# Mytilus galloprovincialis MGAL_10B058790 (Ribosome-binding protein 1)

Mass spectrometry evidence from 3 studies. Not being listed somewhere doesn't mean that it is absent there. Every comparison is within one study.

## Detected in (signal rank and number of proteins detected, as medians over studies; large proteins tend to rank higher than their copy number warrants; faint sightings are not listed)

• gill [no. 79 of 3600 (1 study)]
• oocytes [no. 95 of 2700 (1 study)]
• hemocytes [no. 68 of 1100 (1 study)]